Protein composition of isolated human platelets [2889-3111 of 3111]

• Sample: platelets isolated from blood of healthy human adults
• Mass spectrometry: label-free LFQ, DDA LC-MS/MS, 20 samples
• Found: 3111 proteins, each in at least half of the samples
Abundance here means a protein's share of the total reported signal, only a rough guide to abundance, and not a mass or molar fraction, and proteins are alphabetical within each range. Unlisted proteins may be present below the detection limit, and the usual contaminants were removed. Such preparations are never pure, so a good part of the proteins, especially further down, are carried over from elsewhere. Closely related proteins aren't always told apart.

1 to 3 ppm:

| gene | known location |
| --- | --- |
| AARS2 | mitochondrion |
| ABCF2 |  |
| ABHD4 |  |
| ABI2 | cytoplasm and nucleus |
| ADAM9 | cell membrane and secreted |
| ADAMDEC1 | secreted |
| ADRA2A | cell membrane |
| AFM | secreted |
| ALG10/ALG10B | endoplasmic reticulum |
| APOD | secreted |
| ARHGEF18 | cytoplasm and cytoskeleton |
| ASCC2 | nucleus |
| ATP11C | cell membrane and endoplasmic reticulum |
| AVL9 | recycling endosome and membrane |
| BECN1 | cytoplasm and Golgi |
| BIRC2 | cytoplasm and nucleus |
| BLTP3A | late endosome |
| BRAP | cytoplasm |
| C17orf75 | Golgi and cytoplasmic vesicle |
| C6 | secreted and target cell membrane |
| C6orf47 |  |
| CASP8 | cytoplasm and nucleus |
| CCDC51 | mitochondrion |
| CD40LG | cell membrane and cell surface |
| CD69 | cell membrane |
| CDC42BPA | cytoplasm and cell projection |
| CDKN1A | cytoplasm and nucleus |
| CFHR1 | secreted |
| CMBL | cytoplasm and cytosol |
| COMMD5 | cytoplasm and nucleus |
| COMTD1 | membrane |
| COX20 | mitochondrion |
| CTIF | cytoplasm and perinuclear region |
| CYB5R4 | endoplasmic reticulum |
| DECR2 | peroxisome |
| DENND6A | recycling endosome and cytoplasm |
| DFFA | cytoplasm |
| DGKH | cytoplasm and cell membrane |
| DHODH | mitochondrion |
| DIS3L2 | cytoplasm and p-body |
| DOCK2 | endomembrane system and cytoplasm |
| EIF2B5 | cytoplasm and cytosol |
| EIF4ENIF1 | cytoplasm and p-body |
| FAM174A | membrane |
| FAM210B | mitochondrion |
| FAM241A | membrane |
| FBLN5 | secreted and extracellular space |
| FEZ2 |  |
| FGR | cell membrane and cell projection |
| FNTB |  |
| FUBP3 | nucleus |
| FXR2 | cytoplasm and cytoplasmic ribonucleoprotein granule |
| G6PC3 | endoplasmic reticulum |
| GAN | cytoplasm and cytoskeleton |
| GEMIN5 | nucleus and nucleoplasm |
| GET4 | cytoplasm and cytosol |
| GLUL | cytoplasm and cytosol |
| GNPDA2 | cytoplasm |
| GPR180 | membrane |
| HDAC1 | nucleus |
| HNRNPR | nucleus and microsome |
| IBA57 | mitochondrion |
| IGFALS | secreted and extracellular space |
| IP6K1 | cytoplasm and nucleus |
| IRGQ | lysosome and cytoplasmic vesicle |
| ISG15 | cytoplasm and secreted |
| KATNAL1 | cytoplasm and cytoskeleton |
| LAMB2 | secreted and extracellular space |
| LARS2 | mitochondrion |
| LGALS12 | nucleus |
| LIMK1 | cytoplasm and nucleus |
| LMBRD2 | cell membrane |
| LMF2 | endoplasmic reticulum |
| LPCAT1 | endoplasmic reticulum and Golgi |
| LSR | cell membrane and cell junction |
| LUZP1 | cytoplasm and cytoskeleton |
| LY6G6D |  |
| MAIP1 | mitochondrion |
| MARK3 | cell membrane and cell projection |
| MBOAT7 | endoplasmic reticulum |
| MCTP1 | cytoplasmic vesicle and secretory vesicle |
| MCTP2 | membrane |
| MFN1 | mitochondrion and cytoplasm |
| MGAT5 | Golgi and secreted |
| MICALL1 | recycling endosome membrane and late endosome membrane |
| MIEF1 | mitochondrion |
| MIGA2 | mitochondrion |
| MIOS | lysosome |
| MKNK1 | cytoplasm and nucleus |
| MLST8 | lysosome and cytoplasm |
| MLX | cytoplasm and nucleus |
| MLXIP | cytoplasm and nucleus |
| MMUT | mitochondrion and cytoplasm |
| MON1B |  |
| MRPL37 | mitochondrion |
| MRPL38 | mitochondrion |
| MRPL49 | mitochondrion |
| MRS2 | mitochondrion |
| MTCH1 | mitochondrion |
| MTRES1 | mitochondrion |
| MTSS2 | cytoplasm and cell projection |
| MYL4 |  |
| NADK2 | mitochondrion |
| NFE2 | nucleus and pml body |
| NFKB2 | nucleus and cytoplasm |
| NFKBIB | cytoplasm and nucleus |
| NFS1 | mitochondrion and cytoplasm |
| NME7 | cytoplasm and cytoskeleton |
| NOTCH1 | cell membrane and late endosome membrane |
| NPTN | cell membrane and postsynaptic density |
| NUP93 | nucleus and nuclear pore complex |
| OAS3 | cytoplasm and nucleus |
| ODR4 | membrane |
| OLFML2A | secreted |
| OSBPL11 | late endosome membrane and Golgi |
| OSGEP | cytoplasm and nucleus |
| P4HA1 | endoplasmic reticulum |
| PAAF1 |  |
| PANK2/PANK3 | mitochondrion and nucleus |
| PARP9 | cytoplasm and cytosol |
| PDXP | cytoplasm and cytosol |
| PEX5 | cytoplasm and cytosol |
| PGGT1B |  |
| PHACTR2 | membrane |
| PI4K2A | Golgi and membrane raft |
| PIK3C3 | midbody and late endosome |
| PLOD2 | rough endoplasmic reticulum membrane |
| PSD3 | cell membrane and cell projection |
| PTK7 | membrane and cell junction |
| PURB | nucleus |
| RAB20 | Golgi and cytoplasmic vesicle |
| RABGAP1L | cytoplasmic vesicle and early endosome |
| RANBP3 | cytoplasm and nucleus |
| RDH14 |  |
| RIPK2 | cytoplasm and cell membrane |
| RPL10A | cytoplasm |
| RPS4X/RPS4Y1 | cytoplasm and nucleus |
| SCARB2 | lysosome |
| SDF4 | Golgi and cytoplasm |
| SEC61A1/SEC61A2 | endoplasmic reticulum |
| SEPHS1 | cell membrane and nucleus |
| SH3BP5L |  |
| SIPA1 | nucleus and cytoplasm |
| SLAMF6 | cell membrane |
| SLC22A23 | membrane |
| SLC27A2 | endoplasmic reticulum and peroxisome |
| SLC30A9 | mitochondrion and nucleus |
| SLC33A1 | endoplasmic reticulum |
| SMAD1 | cytoplasm and nucleus |
| SMAD4 | cytoplasm and nucleus |
| SNX15 | cytoplasm and membrane |
| SNX27 | early endosome membrane and cytoplasm |
| SNX29 |  |
| SPG21 | cytoplasm and cytosol |
| SPPL2A | late endosome membrane and lysosome |
| SRP68 | cytoplasm and nucleus |
| STBD1 | preautophagosomal structure membrane and endoplasmic reticulum |
| STK11 | nucleus and cytoplasm |
| STRIP1 | cytoplasm |
| STX18 | endoplasmic reticulum and Golgi |
| STX6 | Golgi and recycling endosome membrane |
| TAOK2 | cytoplasmic vesicle membrane and cytoplasm |
| TARS3 | cytoplasm and nucleus |
| TBCEL | cytoplasm and cytoskeleton |
| TCP11L1 |  |
| TMEM175 | endosome membrane and lysosome |
| TMEM263 | membrane |
| TMEM94 | endoplasmic reticulum |
| TMPO | nucleus and cytoplasm |
| TOR1B | endoplasmic reticulum and nucleus |
| TRAPPC11 | Golgi |
| TTC5 | nucleus and cytoplasm |
| TTN | cytoplasm and nucleus |
| TUT7 | cytoplasm |
| TYK2 |  |
| UBE2G1 |  |
| UFSP2 | endoplasmic reticulum and cytoplasm |
| USP12/USP46 | nucleus and cytoplasm |
| USP25 | cytoplasm and nucleus |
| VEZT | cell membrane and cell projection |
| VPS26A | cytoplasm and endosome membrane |
| VPS37C | late endosome membrane |
| VPS8 | early endosome |
| WDR77 | nucleus and cytoplasm |
| YIPF3 | cell membrane and cytoplasm |
| ZNRF2 | endosome membrane and lysosome |
| ZPR1 | nucleus and nucleolus |

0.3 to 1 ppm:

| gene name | known location |
| --- | --- |
| ATG5 | cytoplasm and preautophagosomal structure membrane |
| CNPY4 | secreted |
| COLGALT1 | endoplasmic reticulum |
| COMMD7 | cytoplasmic vesicle |
| CRIP1 |  |
| DAGLB | cell membrane |
| DCN | secreted and extracellular space |
| DCUN1D3 | cell membrane and cytoplasm |
| DDX60 | cytoplasm |
| DLG4 | cell membrane and postsynaptic density |
| EPB41L2 | cytoplasm and cytoskeleton |
| FAM98A |  |
| GNAI1 | nucleus and cytoplasm |
| GNE | cytoplasm and cytosol |
| GOLGA1 | Golgi and cytoplasmic vesicle |
| HDAC10 | cytoplasm and nucleus |
| HGH1 |  |
| KCTD10 | nucleus |
| LYRM7 | mitochondrion |
| MRPS31 | mitochondrion |
| NDUFB8 | mitochondrion |
| NTAN1 | cytoplasm |
| PTDSS2 | endoplasmic reticulum |
| RB1CC1 | nucleus and cytoplasm |
| RBM4/RBM4B | nucleus and nucleolus |
| SCAI | membrane and nucleus |
| SDSL |  |
| SERPINA6 | secreted |
| SET/SETSIP | cytoplasm and cytosol |
| SVEP1 | secreted and nucleus |
| UBN1 | nucleus and nucleoplasm |
| UNK | cytoplasm |
| VPS13B | recycling endosome membrane and cytoplasmic vesicle |

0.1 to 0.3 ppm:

| gene | known location |
| --- | --- |
| DCPS | cytoplasm and nucleus |
| PASK | cytoplasm and nucleus |
| SLC12A6 | cell membrane and basolateral cell membrane |